**Oryza sativa Os04g0305700 Glycosyltransferase**

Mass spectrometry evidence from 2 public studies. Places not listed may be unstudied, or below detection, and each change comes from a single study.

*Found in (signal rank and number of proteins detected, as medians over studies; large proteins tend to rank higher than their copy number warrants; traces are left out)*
shoot: rank 1800 of 4300 (1 study)
shoot (Oryza sativa with Rhizoctonia solani): rank 1800 of 4300 (1 study)
seedling: rank 2900 of 4200 (1 study)